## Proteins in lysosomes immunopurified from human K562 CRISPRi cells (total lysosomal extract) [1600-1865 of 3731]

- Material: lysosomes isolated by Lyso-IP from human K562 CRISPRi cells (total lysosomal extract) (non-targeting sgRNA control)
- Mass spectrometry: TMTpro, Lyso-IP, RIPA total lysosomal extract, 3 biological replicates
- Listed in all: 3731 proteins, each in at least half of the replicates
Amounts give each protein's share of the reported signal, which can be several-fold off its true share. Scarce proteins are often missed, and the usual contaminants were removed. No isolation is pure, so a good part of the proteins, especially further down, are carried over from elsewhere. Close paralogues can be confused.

- NDUFS4 NADH dehydrogenase [ubiquinone] iron-sulfur protein 4, mitochondrial [O43181]; 100 ppm, annotated in: mitochondrion
- SLC52A2 Solute carrier family 52, riboflavin transporter, member 2 [Q9HAB3]; 100 ppm, annotated in: cell membrane
- TRAPPC8 Trafficking protein particle complex subunit 8 [Q9Y2L5]; 100 ppm, annotated in: Golgi
- SRSF9 Serine/arginine-rich splicing factor 9 [Q13242]; 100 ppm, annotated in: nucleus
- UQCRFS1 Cytochrome b-c1 complex subunit Rieske, mitochondrial [P47985]; 100 ppm, annotated in: mitochondrion
- RECQL4 ATP-dependent DNA helicase Q4 [O94761]; 100 ppm, annotated in: cytoplasm and nucleus
- NOP2 28S rRNA (cytosine(4447)-C(5))-methyltransferase [P46087]; 100 ppm, annotated in: nucleus and nucleolus
- ABHD16A Phosphatidylserine lipase ABHD16A [O95870]; 100 ppm, annotated in: membrane
- FKBP5 Peptidyl-prolyl cis-trans isomerase FKBP5 [Q13451]; 100 ppm, annotated in: cytoplasm and nucleus
- SH2D3A SH2 domain-containing protein 3A [Q9BRG2]; 100 ppm
- RAB11A Ras-related protein Rab-11A [P62491]; 100 ppm, annotated in: cell membrane and endosome membrane
- PUS1 Pseudouridylate synthase 1 homolog [Q9Y606]; 100 ppm, annotated in: mitochondrion and nucleus
- NDUFV2 NADH dehydrogenase [ubiquinone] flavoprotein 2, mitochondrial [P19404]; 100 ppm, annotated in: mitochondrion
- NARS2 Asparaginyl-tRNA synthetase [Q96I59]; 100 ppm, annotated in: mitochondrion
- NAPB Beta-soluble NSF attachment protein [Q9H115]; 100 ppm, annotated in: membrane
- NAP1L4 Nucleosome assembly protein 1-like 4 [Q99733]; 100 ppm, annotated in: nucleus and cytoplasm
- SRSF7 Serine/arginine-rich splicing factor 7 [Q16629]; 100 ppm, annotated in: nucleus and cytoplasm
- TJP2 Tight junction protein 2 [Q9UDY2]; 100 ppm, annotated in: cell junction and adherens junction
- SIDT2 SID1 transmembrane family member 2 [Q8NBJ9]; 100 ppm, annotated in: lysosome and cell membrane
- CRYZ Quinone oxidoreductase [Q08257]; 100 ppm, annotated in: cytoplasm
- PPP1CC Serine/threonine-protein phosphatase PP1-gamma catalytic subunit [P36873]; 100 ppm, annotated in: cytoplasm and nucleus
- C1GALT1C1 C1GALT1-specific chaperone 1 [Q96EU7]; 100 ppm, annotated in: membrane
- TUBA1C Tubulin alpha-1C chain [Q9BQE3]; 100 ppm, annotated in: cytoplasm and cytoskeleton
- PEBP1 Phosphatidylethanolamine-binding protein 1 [P30086]; 100 ppm, annotated in: cytoplasm
- CS Citrate synthase, mitochondrial [O75390]; 100 ppm, annotated in: mitochondrion
- RBM14 RNA-binding protein 14 [Q96PK6]; 100 ppm, annotated in: nucleus and nucleolus
- EIF2A Eukaryotic translation initiation factor 2A [Q9BY44]; 100 ppm
- NAGPA N-acetylglucosamine-1-phosphodiester alpha-N-acetylglucosaminidase [Q9UK23]; 100 ppm, annotated in: Golgi
- SLC39A3 Zinc transporter ZIP3 [Q9BRY0]; 100 ppm, annotated in: cell membrane and apical cell membrane
- PLCD1 1-phosphatidylinositol 4,5-bisphosphate phosphodiesterase delta-1 [P51178]; 100 ppm
- PSMD8 26S proteasome non-ATPase regulatory subunit 8 [P48556]; 100 ppm
- NOSIP Nitric oxide synthase-interacting protein [Q9Y314]; 100 ppm, annotated in: cytoplasm and nucleus
- ATP2B2 Plasma membrane calcium-transporting ATPase 2 [Q01814]; 100 ppm, annotated in: cell membrane and synapse
- AP3D1 AP-3 complex subunit delta-1 [O14617]; 100 ppm, annotated in: cytoplasm and Golgi
- NPLOC4 Nuclear protein localization protein 4 homolog [Q8TAT6]; 100 ppm, annotated in: cytoplasm and cytosol
- IGSF3 Immunoglobulin superfamily member 3 [O75054]; 100 ppm, annotated in: membrane
- FARSA Phenylalanine--tRNA ligase alpha subunit [Q9Y285]; 100 ppm, annotated in: cytoplasm
- SLC44A2 Choline transporter-like protein 2 [Q8IWA5]; 99 ppm, annotated in: cell membrane and mitochondrion
- FBXL6 F-box/LRR-repeat protein 6 [Q8N531]; 99 ppm
- PSMC4 26S proteasome regulatory subunit 6B [P43686]; 99 ppm, annotated in: cytoplasm and nucleus
- GAPVD1 GTPase-activating protein and VPS9 domain-containing protein 1 [Q14C86]; 99 ppm, annotated in: membrane and endosome
- MDK Midkine [P21741]; 99 ppm, annotated in: secreted
- CSNK1G1 Casein kinase I isoform gamma-1 [Q9HCP0]; 99 ppm, annotated in: cytoplasm
- P2RX4 P2X purinoceptor 4 [Q99571]; 99 ppm, annotated in: cell membrane and lysosome
- ITGAV Integrin alpha-V [P06756]; 99 ppm, annotated in: cell membrane and cell junction
- SRSF10 Serine/arginine-rich splicing factor 10 [O75494]; 99 ppm, annotated in: nucleus and cytoplasm
- PFKP ATP-dependent 6-phosphofructokinase, platelet type [Q01813]; 99 ppm, annotated in: cytoplasm
- RPS27 Small ribosomal subunit protein eS27 [P42677]; 99 ppm, annotated in: cytoplasm and nucleus
- LRRFIP2 Leucine-rich repeat flightless-interacting protein 2 [Q9Y608]; 99 ppm
- TNPO1 Transportin-1 [Q92973]; 99 ppm, annotated in: cytoplasm and nucleus
- RHEB GTP-binding protein Rheb [Q15382]; 98 ppm, annotated in: endomembrane system and lysosome
- BAG6 Large proline-rich protein BAG6 [P46379]; 98 ppm, annotated in: cytoplasm and cytosol
- BCAT2 Branched-chain-amino-acid aminotransferase, mitochondrial [O15382]; 98 ppm, annotated in: mitochondrion
- NDUFA12 NADH dehydrogenase [ubiquinone] 1 alpha subcomplex subunit 12 [Q9UI09]; 98 ppm, annotated in: mitochondrion
- PELO Protein pelota homolog [Q9BRX2]; 98 ppm, annotated in: cytoplasm
- PYCR1 Pyrroline-5-carboxylate reductase 1, mitochondrial [P32322]; 98 ppm, annotated in: mitochondrion
- MOB4 MOB-like protein phocein [Q9Y3A3]; 98 ppm, annotated in: cytoplasm and perinuclear region
- HPRT1 Hypoxanthine-guanine phosphoribosyltransferase [P00492]; 98 ppm, annotated in: cytoplasm
- ITM2A Integral membrane protein 2A [O43736]; 98 ppm, annotated in: membrane
- STEEP1 STING ER exit protein [Q9H5V9]; 98 ppm, annotated in: cytoplasm and endoplasmic reticulum
- TLN2 Talin-2 [Q9Y4G6]; 97 ppm, annotated in: cytoplasm and cell junction
- TNFRSF10B Tumor necrosis factor receptor superfamily member 10B [O14763]; 97 ppm, annotated in: membrane
- TMEM33 Transmembrane protein 33 [P57088]; 97 ppm, annotated in: endoplasmic reticulum and melanosome
- UBL4A Ubiquitin-like protein 4A [P11441]; 97 ppm, annotated in: cytoplasm and cytosol
- TIMM10 Mitochondrial import inner membrane translocase subunit Tim10 [P62072]; 97 ppm, annotated in: mitochondrion
- ERMAP Erythroid membrane-associated protein [Q96PL5]; 97 ppm, annotated in: cell membrane and cytoplasm
- EXOC3 Exocyst complex component 3 [O60645]; 97 ppm, annotated in: cytoplasm and perinuclear region
- TMEM63B Mechanosensitive cation channel TMEM63B [Q5T3F8]; 96 ppm, annotated in: cell membrane and endoplasmic reticulum
- NOL11 Nucleolar protein 11 [Q9H8H0]; 96 ppm, annotated in: nucleus and nucleolus
- RAB5A Ras-related protein Rab-5A [P20339]; 96 ppm, annotated in: cell membrane and early endosome membrane
- GOLGA7 Golgin subfamily A member 7 [Q7Z5G4]; 96 ppm, annotated in: Golgi
- NEDD8 Ubiquitin-like protein NEDD8 [Q15843]; 96 ppm, annotated in: nucleus
- TRIM27 Zinc finger protein RFP [P14373]; 96 ppm, annotated in: nucleus and cytoplasm
- IFI30 Gamma-interferon-inducible lysosomal thiol reductase [P13284]; 96 ppm, annotated in: secreted and lysosome
- REPS1 RalBP1-associated Eps domain-containing protein 1 [Q96D71]; 95 ppm, annotated in: membrane and clathrin-coated pit
- FKBP3 Peptidyl-prolyl cis-trans isomerase FKBP3 [Q00688]; 95 ppm, annotated in: nucleus
- C19orf53 Leydig cell tumor 10 kDa protein homolog [Q9UNZ5]; 95 ppm
- ITM2B Integral membrane protein 2B [Q9Y287]; 95 ppm, annotated in: Golgi and cell membrane
- IDH1 Isocitrate dehydrogenase [NADP] cytoplasmic [O75874]; 95 ppm, annotated in: cytoplasm and cytosol
- DNAJC3 DnaJ homolog subfamily C member 3 [Q13217]; 95 ppm, annotated in: endoplasmic reticulum
- STING1 Stimulator of interferon genes protein [Q86WV6]; 95 ppm, annotated in: endoplasmic reticulum and cytoplasm
- ACAA1 3-ketoacyl-CoA thiolase, peroxisomal [P09110]; 95 ppm, annotated in: peroxisome
- ZNF207 BUB3-interacting and GLEBS motif-containing protein ZNF207 [O43670]; 95 ppm, annotated in: nucleus and chromosome
- SLC12A4 Solute carrier family 12 member 4 [Q9UP95]; 95 ppm, annotated in: cell membrane
- DAG1 Dystroglycan 1 [Q14118]; 95 ppm, annotated in: secreted and extracellular space
- MRPS27 Small ribosomal subunit protein mS27 [Q92552]; 95 ppm, annotated in: cytoplasm and mitochondrion
- GSS Glutathione synthetase [P48637]; 95 ppm
- BZW1 eIF5-mimic protein 2 [Q7L1Q6]; 95 ppm
- SLC20A2 Sodium-dependent phosphate transporter 2 [Q08357]; 94 ppm, annotated in: cell membrane and apical cell membrane
- TMED5 Transmembrane emp24 domain-containing protein 5 [Q9Y3A6]; 94 ppm, annotated in: endoplasmic reticulum and Golgi
- EPHX1 Epoxide hydrolase 1 [P07099]; 94 ppm, annotated in: microsome membrane and endoplasmic reticulum
- CHID1 Chitinase domain-containing protein 1 [Q9BWS9]; 94 ppm, annotated in: secreted and lysosome
- MGME1 Mitochondrial genome maintenance exonuclease 1 [Q9BQP7]; 93 ppm, annotated in: mitochondrion
- PGAM4 Probable phosphoglycerate mutase 4 [Q8N0Y7]; 93 ppm
- ARHGEF1 Rho guanine nucleotide exchange factor 1 [Q92888]; 93 ppm, annotated in: cytoplasm and membrane
- ACOT9 Acyl-coenzyme A thioesterase 9, mitochondrial [Q9Y305]; 93 ppm, annotated in: mitochondrion
- CAPN1 Calpain-1 catalytic subunit [P07384]; 93 ppm, annotated in: cytoplasm and cell membrane
- CMBL Carboxymethylenebutenolidase homolog [Q96DG6]; 93 ppm, annotated in: cytoplasm and cytosol
- SAR1B Small COPII coat GTPase SAR1B [Q9Y6B6]; 93 ppm, annotated in: endoplasmic reticulum and Golgi
- RNF24 RING finger protein 24 [Q9Y225]; 92 ppm, annotated in: Golgi
- AIDA Axin interactor, dorsalization-associated protein [Q96BJ3]; 92 ppm
- MFSD1 Lysosomal dipeptide transporter MFSD1 [Q9H3U5]; 92 ppm, annotated in: lysosome
- CLN5 Bis(monoacylglycero)phosphate synthase CLN5 [O75503]; 92 ppm, annotated in: lysosome and membrane
- CHD4 Chromodomain-helicase-DNA-binding protein 4 [Q14839]; 92 ppm, annotated in: nucleus and cytoplasm
- NAMPT Nicotinamide phosphoribosyltransferase [P43490]; 92 ppm, annotated in: nucleus and cytoplasm
- PPIL4 Peptidyl-prolyl cis-trans isomerase-like 4 [Q8WUA2]; 92 ppm, annotated in: nucleus
- DDX19B ATP-dependent RNA helicase DDX19B [Q9UMR2]; 92 ppm, annotated in: cytoplasm and nucleus
- SH3GLB1 Endophilin-B1 [Q9Y371]; 92 ppm, annotated in: cytoplasm and Golgi
- EHD2 EH domain-containing protein 2 [Q9NZN4]; 92 ppm, annotated in: cell membrane and membrane
- PCBP2 Poly(rC)-binding protein 2 [Q15366]; 92 ppm, annotated in: nucleus and cytoplasm
- TUBA4A Tubulin alpha-4A chain [P68366]; 92 ppm, annotated in: cytoplasm and cytoskeleton
- MRPL46 Large ribosomal subunit protein mL46 [Q9H2W6]; 91 ppm, annotated in: mitochondrion
- CCDC59 Thyroid transcription factor 1-associated protein 26 [Q9P031]; 91 ppm, annotated in: nucleus
- RAB3D Ras-related protein Rab-3D [O95716]; 91 ppm, annotated in: cell membrane
- CLPP ATP-dependent Clp protease proteolytic subunit, mitochondrial [Q16740]; 91 ppm, annotated in: mitochondrion
- RPL36 Large ribosomal subunit protein eL36 [Q9Y3U8]; 91 ppm, annotated in: cytoplasm and cytosol
- YKT6 Synaptobrevin homolog YKT6 [O15498]; 91 ppm, annotated in: cytoplasm and cytosol
- TYK2 Non-receptor tyrosine-protein kinase TYK2 [P29597]; 91 ppm
- PRKAR1B cAMP-dependent protein kinase type I-beta regulatory subunit [P31321]; 91 ppm, annotated in: cell membrane
- GORASP2 Golgi reassembly-stacking protein 2 [Q9H8Y8]; 91 ppm, annotated in: Golgi and endoplasmic reticulum
- IDI1 Isopentenyl-diphosphate Delta-isomerase 1 [Q13907]; 91 ppm, annotated in: peroxisome
- SLC43A3 Equilibrative nucleobase transporter 1 [Q8NBI5]; 91 ppm, annotated in: basolateral cell membrane
- MESD LRP chaperone MESD [Q14696]; 91 ppm, annotated in: endoplasmic reticulum
- SNRPD3 Small nuclear ribonucleoprotein Sm D3 [P62318]; 91 ppm, annotated in: cytoplasm and cytosol
- PRKAR2B cAMP-dependent protein kinase type II-beta regulatory subunit [P31323]; 90 ppm, annotated in: cytoplasm and cell membrane
- PDHX Pyruvate dehydrogenase protein X component, mitochondrial [O00330]; 90 ppm, annotated in: mitochondrion
- DDB1 DNA damage-binding protein 1 [Q16531]; 90 ppm, annotated in: cytoplasm and nucleus
- PSMA8 Proteasome subunit alpha-type 8 [Q8TAA3]; 90 ppm, annotated in: nucleus
- BSDC1 BSD domain-containing protein 1 [Q9NW68]; 90 ppm
- VTA1 Vacuolar protein sorting-associated protein VTA1 homolog [Q9NP79]; 90 ppm, annotated in: cytoplasm and endosome membrane
- MMUT Methylmalonyl-CoA mutase, mitochondrial [P22033]; 90 ppm, annotated in: mitochondrion and cytoplasm
- GTPBP4 GTP-binding protein 4 [Q9BZE4]; 89 ppm, annotated in: nucleus and nucleolus
- SLC2A3 Solute carrier family 2, facilitated glucose transporter member 3 [P11169]; 89 ppm, annotated in: cell membrane and perikaryon
- SLC29A1 Equilibrative nucleoside transporter 1 [Q99808]; 89 ppm, annotated in: basolateral cell membrane and apical cell membrane
- CHORDC1 Cysteine and histidine-rich domain-containing protein 1 [Q9UHD1]; 89 ppm
- SPRY4 Protein sprouty homolog 4 [Q9C004]; 89 ppm, annotated in: cytoplasm and cell projection
- RAP2C Ras-related protein Rap-2c [Q9Y3L5]; 89 ppm, annotated in: cytoplasm and recycling endosome membrane
- TGFB1 Transforming growth factor beta-1 proprotein [P01137]; 89 ppm, annotated in: secreted and extracellular space
- ELOC Elongin-C [Q15369]; 89 ppm, annotated in: nucleus
- PSME3 Proteasome activator complex subunit 3 [P61289]; 89 ppm, annotated in: nucleus and cytoplasm
- SERPINB1 Leukocyte elastase inhibitor [P30740]; 89 ppm, annotated in: secreted and cytoplasm
- TRIP13 Pachytene checkpoint protein 2 homolog [Q15645]; 89 ppm
- DDX27 Probable ATP-dependent RNA helicase DDX27 [Q96GQ7]; 88 ppm, annotated in: nucleus and nucleolus
- CBX5 Chromobox protein homolog 5 [P45973]; 88 ppm, annotated in: nucleus and chromosome
- ELOA Elongin-A [Q14241]; 88 ppm, annotated in: nucleus
- COIL Coilin [P38432]; 88 ppm, annotated in: nucleus and cajal body
- NHERF1 Na(+)/H(+) exchange regulatory cofactor NHE-RF1 [O14745]; 88 ppm, annotated in: cytoplasm and apical cell membrane
- DDX52 Probable ATP-dependent RNA helicase DDX52 [Q9Y2R4]; 88 ppm, annotated in: nucleus and nucleolus
- HDAC2 Histone deacetylase 2 [Q92769]; 88 ppm, annotated in: nucleus and cytoplasm
- PSMC1 26S proteasome regulatory subunit 4 [P62191]; 88 ppm, annotated in: cytoplasm and nucleus
- RPL35A Large ribosomal subunit protein eL33 [P18077]; 88 ppm, annotated in: cytoplasm
- MT-CO2 Cytochrome c oxidase subunit 2 [P00403]; 88 ppm, annotated in: mitochondrion
- SNRPD2 Small nuclear ribonucleoprotein Sm D2 [P62316]; 88 ppm, annotated in: cytoplasm and cytosol
- CMTM6 CKLF-like MARVEL transmembrane domain-containing protein 6 [Q9NX76]; 87 ppm, annotated in: cell membrane and early endosome membrane
- SIAE Sialate O-acetylesterase [Q9HAT2]; 87 ppm, annotated in: lysosome and cytoplasm
- ADRM1 Proteasomal ubiquitin receptor ADRM1 [Q16186]; 87 ppm, annotated in: cytoplasm and nucleus
- UBE4A Ubiquitin conjugation factor E4 A [Q14139]; 87 ppm, annotated in: cytoplasm
- NECTIN2 Nectin-2 [Q92692]; 87 ppm, annotated in: cell membrane
- RAD50 DNA repair protein RAD50 [Q92878]; 87 ppm, annotated in: nucleus and chromosome
- ITM2C Integral membrane protein 2C [Q9NQX7]; 86 ppm, annotated in: lysosome and cell membrane
- TBC1D9B TBC1 domain family member 9B [Q66K14]; 86 ppm, annotated in: membrane
- TAMM41 Phosphatidate cytidylyltransferase, mitochondrial [Q96BW9]; 86 ppm, annotated in: mitochondrion
- ZNF512 Zinc finger protein 512 [Q96ME7]; 86 ppm, annotated in: nucleus
- NDUFB3 NADH dehydrogenase [ubiquinone] 1 beta subcomplex subunit 3 [O43676]; 86 ppm, annotated in: mitochondrion
- MMAB Corrinoid adenosyltransferase MMAB [Q96EY8]; 86 ppm, annotated in: mitochondrion
- ISYNA1 Inositol-3-phosphate synthase 1 [Q9NPH2]; 86 ppm, annotated in: cytoplasm
- DIABLO Diablo IAP-binding mitochondrial protein [Q9NR28]; 86 ppm, annotated in: mitochondrion and cytoplasm
- SPCS3 Signal peptidase complex subunit 3 [P61009]; 86 ppm, annotated in: endoplasmic reticulum
- POC1A POC1 centriolar protein homolog A [Q8NBT0]; 86 ppm, annotated in: cytoplasm and cytoskeleton
- IMP4 U3 small nucleolar ribonucleoprotein protein IMP4 [Q96G21]; 86 ppm, annotated in: nucleus and nucleolus
- MRPS31 Small ribosomal subunit protein mS31 [Q92665]; 86 ppm, annotated in: mitochondrion
- FECH Ferrochelatase, mitochondrial [P22830]; 85 ppm, annotated in: mitochondrion
- DRG1 Developmentally-regulated GTP-binding protein 1 [Q9Y295]; 85 ppm, annotated in: nucleus and cytoplasm
- STAM2 Signal transducing adapter molecule 2 [O75886]; 85 ppm, annotated in: cytoplasm and early endosome membrane
- RAB22A Ras-related protein Rab-22A [Q9UL26]; 85 ppm, annotated in: endosome membrane and cell membrane
- MTCH2 Mitochondrial carrier homolog 2 [Q9Y6C9]; 85 ppm, annotated in: mitochondrion
- MTIF2 Translation initiation factor IF-2, mitochondrial [P46199]; 85 ppm, annotated in: mitochondrion
- POLR1A DNA-directed RNA polymerase I subunit RPA1 [O95602]; 85 ppm, annotated in: nucleus and nucleolus
- NOTCH1 Neurogenic locus notch homolog protein 1 [P46531]; 85 ppm, annotated in: cell membrane and late endosome membrane
- GAA Lysosomal alpha-glucosidase [P10253]; 84 ppm, annotated in: lysosome
- TXNL1 Thioredoxin-like protein 1 [O43396]; 84 ppm, annotated in: cytoplasm and nucleus
- FN1 Fibronectin [P02751]; 84 ppm, annotated in: secreted and extracellular space
- LRRC47 Leucine-rich repeat-containing protein 47 [Q8N1G4]; 84 ppm
- HMMR Hyaluronan mediated motility receptor [O75330]; 84 ppm, annotated in: cell surface and cytoplasm
- LRP10 Low-density lipoprotein receptor-related protein 10 [Q7Z4F1]; 84 ppm, annotated in: membrane and coated pit
- NTRK1 High affinity nerve growth factor receptor [P04629]; 84 ppm, annotated in: cell membrane and early endosome membrane
- CNNM3 Metal transporter CNNM3 [Q8NE01]; 84 ppm, annotated in: cell membrane
- OS9 Protein OS-9 [Q13438]; 84 ppm, annotated in: endoplasmic reticulum
- EPHB4 Ephrin type-B receptor 4 [P54760]; 84 ppm, annotated in: cell membrane
- DHCR7 7-dehydrocholesterol reductase [Q9UBM7]; 84 ppm, annotated in: endoplasmic reticulum
- SCFD2 Sec1 family domain-containing protein 2 [Q8WU76]; 84 ppm
- LIMS1 LIM and senescent cell antigen-like-containing domain protein 1 [P48059]; 84 ppm, annotated in: cell junction and focal adhesion
- CAPZA2 F-actin-capping protein subunit alpha-2 [P47755]; 84 ppm
- KCNN4 Intermediate conductance calcium-activated potassium channel protein 4 [O15554]; 84 ppm, annotated in: cell membrane and cell projection
- CCDC137 Coiled-coil domain-containing protein 137 [Q6PK04]; 84 ppm, annotated in: chromosome
- LYRM7 Complex III assembly factor LYRM7 [Q5U5X0]; 83 ppm, annotated in: mitochondrion
- PPIH Peptidyl-prolyl cis-trans isomerase H [O43447]; 83 ppm, annotated in: nucleus and cytoplasm
- LMBRD2 G-protein coupled receptor-associated protein LMBRD2 [Q68DH5]; 83 ppm, annotated in: cell membrane
- MRPL44 Large ribosomal subunit protein mL44 [Q9H9J2]; 83 ppm, annotated in: mitochondrion
- THYN1 Thymocyte nuclear protein 1 [Q9P016]; 83 ppm, annotated in: nucleus
- NCBP1 Nuclear cap-binding protein subunit 1 [Q09161]; 83 ppm, annotated in: nucleus and cytoplasm
- SRSF6 Serine/arginine-rich splicing factor 6 [Q13247]; 83 ppm, annotated in: nucleus
- ITSN2 Intersectin-2 [Q9NZM3]; 83 ppm, annotated in: cytoplasm
- SPECC1L Cytospin-A [Q69YQ0]; 83 ppm, annotated in: cytoplasm and cytoskeleton
- RSU1 Ras suppressor protein 1 [Q15404]; 83 ppm
- FHL3 Four and a half LIM domains protein 3 [Q13643]; 83 ppm, annotated in: nucleus and cytoplasm
- MRPL28 Large ribosomal subunit protein bL28m [Q13084]; 82 ppm, annotated in: mitochondrion
- RPS14 Small ribosomal subunit protein uS11 [P62263]; 82 ppm, annotated in: cytoplasm and nucleus
- GRK6 G protein-coupled receptor kinase 6 [P43250]; 82 ppm, annotated in: membrane
- CYB5B Cytochrome b5 type B [O43169]; 82 ppm, annotated in: mitochondrion
- PSMB7 Proteasome subunit beta type-7 [Q99436]; 82 ppm, annotated in: cytoplasm and nucleus
- GABARAPL2 Gamma-aminobutyric acid receptor-associated protein-like 2 [P60520]; 82 ppm, annotated in: cytoplasmic vesicle and autophagosome
- HMGB1 High mobility group protein B1 [P09429]; 82 ppm, annotated in: nucleus and chromosome
- CSNK1G2 Casein kinase I isoform gamma-2 [P78368]; 82 ppm, annotated in: cytoplasm and cell cortex
- GGCT Gamma-glutamylcyclotransferase [O75223]; 82 ppm
- MAP7D1 MAP7 domain-containing protein 1 [Q3KQU3]; 82 ppm, annotated in: cytoplasm and cytoskeleton
- SMARCA1 SWI/SNF-related matrix-associated actin-dependent regulator of chromatin subfamily A member 1 [P28370]; 82 ppm, annotated in: nucleus and chromosome
- RAB1B Ras-related protein Rab-1B [Q9H0U4]; 82 ppm, annotated in: cytoplasm and membrane
- KIAA0040 Uncharacterized protein KIAA0040 [Q15053]; 82 ppm, annotated in: membrane
- SLC5A6 Sodium-dependent multivitamin transporter [Q9Y289]; 81 ppm, annotated in: cell membrane and apical cell membrane
- AGPAT1 1-acyl-sn-glycerol-3-phosphate acyltransferase alpha [Q99943]; 81 ppm, annotated in: endoplasmic reticulum
- CCDC134 Coiled-coil domain-containing protein 134 [Q9H6E4]; 81 ppm, annotated in: endoplasmic reticulum and secreted
- FUBP1 Far upstream element-binding protein 1 [Q96AE4]; 81 ppm, annotated in: nucleus
- NHERF2 Na(+)/H(+) exchange regulatory cofactor NHE-RF2 [Q15599]; 81 ppm, annotated in: endomembrane system and nucleus
- SF3A2 Splicing factor 3A subunit 2 [Q15428]; 81 ppm, annotated in: nucleus
- ATP6AP1 V-type proton ATPase subunit S1 [Q15904]; 81 ppm, annotated in: endoplasmic reticulum and cytoplasmic vesicle
- NDFIP1 NEDD4 family-interacting protein 1 [Q9BT67]; 81 ppm, annotated in: endosome membrane and Golgi
- SEMA4C Semaphorin-4C [Q9C0C4]; 81 ppm, annotated in: postsynaptic density membrane and cytoplasmic vesicle
- RPS16 Small ribosomal subunit protein uS9 [P62249]; 81 ppm, annotated in: cytoplasm and nucleus
- MYL6 Myosin light polypeptide 6 [P60660]; 81 ppm
- SRPK1 SRSF protein kinase 1 [Q96SB4]; 81 ppm, annotated in: cytoplasm and nucleus
- GRHPR Glyoxylate reductase/hydroxypyruvate reductase [Q9UBQ7]; 81 ppm
- BRIX1 Ribosome biogenesis protein BRX1 homolog [Q8TDN6]; 81 ppm, annotated in: nucleus and nucleolus
- TAOK3 Serine/threonine-protein kinase TAO3 [Q9H2K8]; 81 ppm, annotated in: cytoplasm and cell membrane
- ATP6V1G1 V-type proton ATPase subunit G 1 [O75348]; 81 ppm, annotated in: apical cell membrane
- EMG1 Ribosomal RNA small subunit methyltransferase NEP1 [Q92979]; 80 ppm, annotated in: nucleus and nucleolus
- TBC1D15 TBC1 domain family member 15 [Q8TC07]; 80 ppm, annotated in: cytoplasm
- RRM1 Ribonucleoside-diphosphate reductase large subunit [P23921]; 80 ppm, annotated in: cytoplasm
- SEC23B Protein transport protein Sec23B [Q15437]; 80 ppm, annotated in: cytoplasmic vesicle and copii-coated vesicle membrane
- MAP1LC3B2 Microtubule-associated protein 1 light chain 3 beta 2 [A6NCE7]; 80 ppm, annotated in: cytoplasmic vesicle and autophagosome membrane
- SBDS Ribosome maturation protein SBDS [Q9Y3A5]; 80 ppm, annotated in: cytoplasm and nucleus
- CAVIN1 Caveolae-associated protein 1 [Q6NZI2]; 80 ppm, annotated in: membrane and caveola
- BCAS2 Pre-mRNA-splicing factor SPF27 [O75934]; 80 ppm, annotated in: nucleus and nucleolus
- CDC42BPB Serine/threonine-protein kinase MRCK beta [Q9Y5S2]; 80 ppm, annotated in: cytoplasm and cell membrane
- TMEM259 Membralin [Q4ZIN3]; 80 ppm, annotated in: endoplasmic reticulum
- CNOT1 CCR4-NOT transcription complex subunit 1 [A5YKK6]; 79 ppm, annotated in: cytoplasm and p-body
- RNF138 E3 ubiquitin-protein ligase RNF138 [Q8WVD3]; 79 ppm, annotated in: chromosome
- PDCD10 Programmed cell death protein 10 [Q9BUL8]; 79 ppm, annotated in: cytoplasm and Golgi
- ZDHHC17 Palmitoyltransferase ZDHHC17 [Q8IUH5]; 79 ppm, annotated in: Golgi and cytoplasmic vesicle membrane
- DMD Dystrophin [P11532]; 79 ppm, annotated in: cell membrane and sarcolemma
- PSMC3 26S proteasome regulatory subunit 6A [P17980]; 79 ppm, annotated in: cytoplasm and nucleus
- ACSL4 Long-chain-fatty-acid--CoA ligase 4 [O60488]; 79 ppm, annotated in: mitochondrion and peroxisome
- SART1 U4/U6.U5 tri-snRNP-associated protein 1 [O43290]; 79 ppm, annotated in: nucleus
- ELAPOR2 Endosome/lysosome-associated apoptosis and autophagy regulator family member 2 [A8MWY0]; 78 ppm, annotated in: cell membrane
- ZNF622 Cytoplasmic 60S subunit biogenesis factor ZNF622 [Q969S3]; 78 ppm, annotated in: cytoplasm and nucleus
- SLC25A12 Electrogenic aspartate/glutamate antiporter SLC25A12, mitochondrial [O75746]; 78 ppm, annotated in: mitochondrion
- SLC6A9 Sodium- and chloride-dependent glycine transporter 1 [P48067]; 78 ppm, annotated in: cell membrane
- SMPD4 Sphingomyelin phosphodiesterase 4 [Q9NXE4]; 78 ppm, annotated in: endoplasmic reticulum and Golgi
- PRKCQ Protein kinase C theta type [Q04759]; 78 ppm, annotated in: cytoplasm and cell membrane
- MAN2A2 Alpha-mannosidase 2x [P49641]; 78 ppm, annotated in: Golgi
- HPCA Neuron-specific calcium-binding protein hippocalcin [P84074]; 77 ppm, annotated in: cytoplasm and cytosol
- LTBR Tumor necrosis factor receptor superfamily member 3 [P36941]; 77 ppm, annotated in: membrane
- RP9 Retinitis pigmentosa 9 protein [Q8TA86]; 77 ppm, annotated in: nucleus
- TOR1B Torsin-1B [O14657]; 77 ppm, annotated in: endoplasmic reticulum and nucleus
- TXNRD1 Thioredoxin reductase 1, cytoplasmic [Q16881]; 76 ppm, annotated in: cytoplasm and nucleus
- SNRPD1 Small nuclear ribonucleoprotein Sm D1 [P62314]; 76 ppm, annotated in: cytoplasm and cytosol